# HRAS GTPase HRas in Homo sapiens [P01112] (entries 1 to 244 of 489)

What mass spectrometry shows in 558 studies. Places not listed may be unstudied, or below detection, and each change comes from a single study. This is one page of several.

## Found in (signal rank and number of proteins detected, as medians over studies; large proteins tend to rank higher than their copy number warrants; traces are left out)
- iPSC-derived dopaminergic neurons  #670 of 8800 (1 study)
- substantia nigra  #500 of 3200 (4 studies, 350 to 970)
- occipital cortex  #560 of 3800 (1 study)
- parietal cortex  #570 of 3700 (1 study)
- temporal lobe  #620 of 3800 (1 study)
- temporal cortex  #700 of 4800 (2 studies, 530 to 880)
- CuFi-5 cells  #640 of 3700 (1 study)
- frontal cortex  #720 of 3900 (4 studies, 500 to 1300)
- brain organoids (Homo sapiens with Oropouche virus)  #840 of 5200 (1 study)
- cerebral cortex  #870 of 5500 (5 studies, 450 to 2500)
- skin organoid epidermis  #1000 of 7100 (1 study)
- SK-N-BE(2) cells  #980 of 6000 (1 study)
- ovarian tumor  #1200 of 8900 (1 study)
- Merkel cell carcinoma xenograft tumor (Homo sapiens with Mus musculus)  #1400 of 11000 (1 study)
- N/TERT-1 keratinocytes  #1100 of 6900 (1 study)
- prefrontal cortex  #1000 of 5100 (2 studies, 970 to 1000)
- premotor cortex  #890 of 3700 (1 study)
- MCF7-TR cells  #820 of 3100 (1 study)
- cardiac endothelial cells  #1400 of 8400 (1 study)
- MCF10A cells  #1300 of 7300 (4 studies, 490 to 2000)
- olfactory bulb  #870 of 3000 (2 studies, 850 to 890)
- valve interstitial cells  #1400 of 7600 (1 study)
- cholangiocytes  #1400 of 7500 (1 study)
- iPSC-derived cardiomyocytes  #1500 of 8800 (2 studies)
- white matter  #1000 of 3600 (3 studies, 420 to 2800)
- medulla oblongata  #910 of 2900 (1 study)
- dorsolateral prefrontal cortex  #920 of 2800 (1 study)
- carotid atherosclerotic plaque  #700 of 1600 (1 study)
- cerebellum  #1100 of 3500 (4 studies, 530 to 1300)
- MelJuSo cells  #1500 of 6700 (1 study)
- cerebellar cortex  #690 of 1500 (1 study)
- NCI-H292 cells  #810 of 2000 (1 study)
- SU.86.86 cells  #1600 of 7900 (1 study)
- occipital artery  #1200 of 4200 (1 study)
- MFM223 and MDA-MB-231 cells  #1500 of 6900 (1 study)
- frontal lobe  #1000 of 3000 (1 study)
- proximal tubular epithelial cells  #1500 of 6400 (1 study)
- KYSE-270 cells  #1700 of 8300 (1 study)
- sputum  #810 of 1800 (1 study)
- HUVEC-CS cells  #1500 of 5900 (1 study)
- medulloblastoma tumor  #1700 of 8300 (1 study)
- heart  #1200 of 4200 (1 study)
- muscle-tendon tissue  #1000 of 3000 (1 study)
- bladder cancer cell lines  #1300 of 4900 (1 study)
- cardiac organoids  #1600 of 6600 (1 study)
- hippocampus  #1300 of 4100 (4 studies, 500 to 2600)
- A549 cells (Homo sapiens with Influenza A virus)  #1700 of 7300 (2 studies, 1400 to 2000)
- keratinocytes  #1300 of 4100 (6 studies, 940 to 2400)
- HFF-1 cells (Homo sapiens with Monkeypox virus)  #1100 of 3000 (1 study)
- temporal artery  #1300 of 4200 (1 study)
- urinary bladder  #1400 of 4600 (1 study)
- BLM cells  #1800 of 7700 (1 study)
- A431 cells  #1900 of 7900 (3 studies, 1100 to 2600)
- lung endothelial cells  #1900 of 8500 (1 study)
- kidney endothelial cells  #1900 of 8500 (1 study)
- retinal pigment epithelium  #1800 of 7100 (1 study)
- intracellular in epithelial cells (Pseudomonas aeruginosa with Homo sapiens)  #1400 of 4200 (1 study)
- brain  #1400 of 4500 (4 studies, 590 to 2800)
- UM-UC-3 cells  #1600 of 5200 (1 study)
- iPSC-derived macrophages  #1600 of 5300 (3 studies, 1200 to 2600)
- brain endothelial cells  #2000 of 8500 (1 study)
- medulloblastoma  #1900 of 7700 (2 studies, 1700 to 2100)
- induced neurons  #1700 of 6200 (5 studies, 1200 to 2500)
- 2102Ep cells  #1200 of 3200 (1 study)
- cerebral organoids  #1700 of 6100 (6 studies, 1100 to 2200)
- HUVEC  #2000 of 8500 (3 studies, 1300 to 5600)
- cultured adipocytes  #1700 of 6000 (1 study)
- pancreatic tumor  #2000 of 7600 (1 study)
- SCC-25 cells  #1300 of 3300 (1 study)
- SK-HEP-1 cells  #1400 of 3600 (1 study)
- kidney  #1800 of 6400 (1 study)
- H460 cells  #1600 of 4800 (2 studies, 1300 to 1900)
- HSMM-C3 cells  #1500 of 4100 (1 study)
- KGN cells  #1500 of 4100 (3 studies, 1300 to 2700)
- brown adipocytes  #1300 of 3100 (1 study)
- skeletal muscle myotubes  #1400 of 3400 (2 studies)
- NCI-H660 cells  #2300 of 9500 (1 study)
- aortic endothelial cells  #2200 of 8600 (1 study)
- T24 cells  #1800 of 5700 (3 studies, 1200 to 3600)
- iPSC-derived neurons  #2000 of 6800 (4 studies, 470 to 3300)
- SK-MEL-147 cells  #2100 of 8000 (1 study)
- oral squamous cell carcinoma  #1600 of 4600 (1 study)
- MRC-5 cells (Homo sapiens with Simian adenovirus Y25 with Severe acute respiratory syndrome coronavirus 2)  #1900 of 5900 (1 study)
- blood outgrowth endothelial cells  #2200 of 8300 (1 study)
- MRC-5 cells  #1900 of 5900 (1 study)
- BT12 cells  #1200 of 2400 (1 study)
- U-87 MG cells  #2100 of 7400 (3 studies, 1700 to 4500)
- liver endothelial cells  #2300 of 8400 (1 study)
- HCCLM3 cells  #1900 of 5800 (1 study)
- interventricular septum  #1800 of 5400 (1 study)
- COR-L24 cells  #2300 of 8500 (1 study)
- SW1463 cells  #2300 of 8600 (1 study)
- seminal vesicle  #1100 of 1800 (1 study)
- prostate cancer cells  #2300 of 8400 (2 studies, 1000 to 3600)
- Huh7 xenograft tumor (Homo sapiens with Mus musculus)  #1700 of 4400 (1 study)
- iPSC-derived cortical neurons  #1900 of 5500 (2 studies, 770 to 3000)
- HCT-15 cells  #1900 of 5900 (2 studies, 1300 to 2600)
- CD4+ T cells  #2200 of 7700 (2 studies, 1500 to 3000)
- left ventricle myocardium  #1300 of 2700 (1 study)
- placenta  #1300 of 2500 (1 study)
- RH36 cells  #1700 of 4300 (1 study)
- TT cells  #2300 of 8100 (1 study)
- thoracic aorta  #2100 of 6800 (1 study)
- cortical organoids  #1800 of 4900 (3 studies, 1500 to 2600)
- skin fibroblasts  #1700 of 4400 (3 studies, 1200 to 1900)
- prostate  #1300 of 2500 (1 study)
- MO3.13 cells  #1500 of 3100 (1 study)
- BeWo b30 cells  #1700 of 4000 (1 study)
- perirhinal cortex  #1900 of 4900 (1 study)
- QH cells  #1600 of 3500 (1 study)
- high-grade glioma  #1800 of 4600 (1 study)
- HaCaT cells (Homo sapiens with Human alphaherpesvirus 1)  #2000 of 5800 (1 study)
- bone marrow mesenchymal stromal cells  #2100 of 5800 (1 study)
- iPSC-derived astrocytes  #2200 of 6900 (3 studies, 1900 to 3400)
- cardiac fibroblasts  #1700 of 3900 (1 study)
- synovial fibroblasts  #2100 of 6000 (1 study)
- iPS cells  #1500 of 3200 (3 studies, 1100 to 4300)
- SH-SY5Y cells  #2400 of 7500 (12 studies, middle half 1800 to 3600)
- myospheres  #1400 of 2500 (1 study)
- PNT1A cells  #2000 of 5300 (1 study)
- A549 cells  #2300 of 7200 (19 studies, middle half 2100 to 3100)
- left atrium  #2000 of 5300 (1 study)
- RPE1 cells  #1900 of 4600 (3 studies, 1600 to 3400)
- dermal fibroblasts  #2200 of 5800 (5 studies, 670 to 3000)
- A549 cells (Homo sapiens with Simian adenovirus Y25 with Severe acute respiratory syndrome coronavirus 2)  #2300 of 6400 (1 study)
- fibroblasts  #2100 of 5700 (4 studies, 1500 to 3400)
- MDA-MB-231 cells  #2000 of 4900 (17 studies, middle half 1600 to 2300)
- LM2 cells  #2400 of 7100 (1 study)
- DLD-1 cells  #2300 of 6600 (5 studies, 1600 to 3800)
- subcutaneous adipose tissue  #1800 of 3900 (2 studies, 1400 to 2300)
- A549-ACE2 cells (Homo sapiens with Severe acute respiratory syndrome coronavirus 2)  #2200 of 5700 (1 study)
- lung  #1600 of 2900 (2 studies, 960 to 2200)
- LS174T cells  #2300 of 6000 (1 study)
- Jurkat cells  #2500 of 7500 (5 studies, 1800 to 4700)
- WPMY-1 cells  #1600 of 3100 (1 study)
- BE(2)-C cells  #2500 of 7400 (1 study)
- SW1990 cells  #2500 of 7000 (1 study)
- motor cortex  #1600 of 3000 (1 study)
- WaGa cells (Homo sapiens with Merkel cell polyomavirus)  #1900 of 4200 (1 study)
- H4 cells  #2100 of 5100 (1 study)
- HaCaT cells  #2500 of 7100 (4 studies, 710 to 3400)
- A549-hACE2 cells (Homo sapiens with Severe acute respiratory syndrome coronavirus 2)  #2400 of 6700 (1 study)
- coronary artery endothelial cells  #1600 of 3100 (1 study)
- A549-hACE2 cells  #2400 of 6700 (1 study)
- HMC3 cells  #2700 of 8100 (2 studies, 2300 to 3100)
- endometrium  #1900 of 4000 (1 study)
- myocardium  #2300 of 6000 (1 study)
- HPAC cells  #2400 of 6100 (1 study)
- OE33 cells  #1900 of 3700 (1 study)
- H1975 cells  #1700 of 3000 (1 study)
- MCF-7 cells  #2600 of 7200 (11 studies, middle half 1400 to 3000)
- internal thoracic artery endothelial cells  #1700 of 3000 (1 study)
- EGI-1 cells  #2400 of 5800 (1 study)
- HK-2 cells  #2100 of 4600 (2 studies, 1400 to 2800)
- fibroblasts (Homo sapiens with human cytomegalovirus)  #2500 of 6600 (1 study)
- A549 cells (Homo sapiens with Severe acute respiratory syndrome coronavirus 2)  #2100 of 4500 (3 studies, 1200 to 2700)
- QBI-293 cells  #2600 of 7000 (1 study)
- appendix  #1400 of 2000 (1 study)
- granulosa cells  #2300 of 5200 (2 studies, 1800 to 2800)
- A549-ACE2 cells (Homo sapiens with Severe acute respiratory syndrome-related coronavirus)  #2400 of 5700 (1 study)
- left ventricle  #2500 of 6200 (3 studies, 2100 to 3100)
- fibroblasts (Homo sapiens with Human betaherpesvirus 5)  #2600 of 6900 (1 study)
- iPSC-derived midbrain dopaminergic neurons  #2600 of 6800 (2 studies, 800 to 4400)
- Panc-1 cells  #2600 of 6600 (5 studies, 1900 to 4000)
- skin tumor  #2600 of 6500 (1 study)
- BJ-5ta cells  #2600 of 6400 (1 study)
- A549-ACE2 cells  #2400 of 5700 (1 study)
- glioma stem cells  #2900 of 8500 (2 studies, 1900 to 4000)
- skeletal muscle  #1700 of 3000 (5 studies, 1100 to 2800)
- pancreatic islets  #2700 of 6900 (1 study)
- skeletal muscle fibers  #1600 of 2400 (2 studies, 1500 to 1600)
- visceral adipose tissue  #1500 of 2300 (1 study)
- femoral artery  #1900 of 3600 (1 study)
- sensorimotor cortex  #1800 of 3200 (1 study)
- middle temporal gyrus  #1800 of 3200 (1 study)
- HEK293 cells  #2700 of 7100 (20 studies, middle half 1400 to 3800)
- HCT116 cells  #2600 of 6500 (14 studies, middle half 2200 to 3000)
- right atrium  #2300 of 5200 (2 studies, 2000 to 2700)
- HEK293T cells  #2600 of 6300 (13 studies, middle half 1600 to 3200)
- esophageal epithelium  #1600 of 2500 (1 study)
- anus  #1600 of 2600 (1 study)
- lentoid bodies  #3000 of 8700 (1 study)
- anterior lens capsule  #2400 of 5500 (1 study)
- EA.hy926 cells  #2900 of 7900 (2 studies, 2800 to 3000)
- HBLAK cells  #1600 of 2400 (1 study)
- breast  #2800 of 7300 (1 study)
- right atrial appendage  #2100 of 3900 (1 study)
- HFE145 cells  #1600 of 2400 (1 study)
- C3A cells  #2000 of 3400 (1 study)
- SW620 cells  #2800 of 6800 (1 study)
- stratum corneum  #2000 of 3500 (1 study)
- soleus muscle  #2000 of 3600 (1 study)
- SiHa cells (Homo sapiens with Human papillomavirus type 16)  #2100 of 3900 (1 study)
- PC-3 cells  #2700 of 6600 (6 studies, 2200 to 3700)
- HSC-6 cells  #1900 of 3200 (1 study)
- bone marrow stromal stem cells  #2000 of 3700 (1 study)
- NCI-H1975 cells  #3000 of 7900 (1 study)
- neural stem cells  #3100 of 8400 (2 studies, 900 to 5300)
- AML cells  #2800 of 6600 (1 study)
- HPAF-II cells  #1800 of 2700 (1 study)
- N/TERT keratinocytes  #2300 of 4700 (1 study)
- coronary artery smooth muscle cells  #2200 of 4000 (1 study)
- fibroblastic foci  #1800 of 2700 (1 study)
- SW480 cells  #3000 of 7400 (6 studies, 1300 to 5200)
- U2OS cells  #3100 of 7600 (5 studies, 1500 to 5100)
- SK-MEL-2 cells  #3100 of 8000 (1 study)
- Flp-In T-REx 293 cells  #3200 of 8300 (1 study)
- EBC-1 cells  #3000 of 7100 (1 study)
- CA1 region of hippocampus  #2600 of 5300 (1 study)
- brain microvascular endothelial cells  #2900 of 6500 (2 studies, 2200 to 3500)
- skin  #2400 of 4700 (3 studies, 940 to 3200)
- Huh7 cells  #3100 of 7400 (5 studies, 1300 to 6500)
- U251 cells  #2200 of 3600 (1 study)
- pheochromocytoma cells  #2200 of 3600 (1 study)
- RD cells  #3200 of 7700 (2 studies, 2000 to 4400)
- HMEC-1 cells  #2100 of 3300 (1 study)
- nasal epithelium ALI culture  #2400 of 4300 (1 study)
- MIA PaCa-2 cells  #3000 of 6500 (4 studies, 2500 to 3300)
- umbilical vein endothelial cells  #2800 of 5600 (4 studies, 1600 to 4000)
- nasal epithelium ALI culture (Homo sapiens with Severe acute respiratory syndrome coronavirus 2)  #2500 of 4300 (1 study)
- glioblastoma cells  #3200 of 7200 (3 studies, 2600 to 4500)
- SeAx cells  #2200 of 3500 (1 study)
- RPTEC/TERT1 cells  #2400 of 4000 (1 study)
- colon organoids  #3100 of 6800 (1 study)
- ARPE-19 cells  #3100 of 6600 (2 studies, 1700 to 4500)
- gastric cancer cell lines  #3300 of 7500 (1 study)
- A375 cells  #3300 of 7400 (6 studies, 1800 to 5100)
- telencephalic organoids  #2900 of 5900 (1 study)
- trophoblast stem cells  #2600 of 4400 (1 study)
- craniopharyngioma  #2300 of 3600 (1 study)
- aortic smooth muscle cells  #2800 of 5300 (1 study)
- induced pluripotent stem cells  #3500 of 7900 (8 studies, middle half 2800 to 4500)
- neural progenitor cells  #3400 of 7500 (2 studies, 2800 to 4000)
- foreskin fibroblasts  #2800 of 5100 (2 studies, 1400 to 4200)
- LNCaP cells  #3200 of 6600 (3 studies, 1900 to 3500)
- urothelial cells (Homo sapiens with BK polyomavirus)  #3400 of 7500 (1 study)
- Hs 578T cells  #3000 of 5800 (1 study)
- astrocytes (Homo sapiens with Human immunodeficiency virus 1 with Severe acute respiratory syndrome coronavirus 2)  #3000 of 5600 (1 study)
- LPS141 cells  #3200 of 6600 (1 study)
- astrocytes  #2800 of 4800 (2 studies, 2400 to 3100)
- HFFF-TERT fibroblasts (Homo sapiens with human cytomegalovirus)  #3000 of 5800 (1 study)
- pluripotent stem cell-derived neurons  #2600 of 4100 (1 study)
- entorhinal cortex  #2800 of 4800 (1 study)
- KM12SM cells  #3300 of 6700 (1 study)